5578622 (PurE domain-containing protein) in Aedes aegypti [Q17F22]

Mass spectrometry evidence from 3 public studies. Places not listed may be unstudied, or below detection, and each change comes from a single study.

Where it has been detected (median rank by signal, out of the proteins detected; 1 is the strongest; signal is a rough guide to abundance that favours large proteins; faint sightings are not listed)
  testis (Aedes aegypti with Wolbachia pipientis)	rank 200 of 2400 (1 study)
  embryo (Aedes aegypti with Wolbachia pipientis)	rank 270 of 1000 (1 study)
  Aag-2 cells (Aedes aegypti with Chikungunya virus)	rank 500 of 1300 (1 study)
  Aag-2 cells	rank 540 of 1400 (1 study)
  midgut	rank 1100 of 2900 (1 study)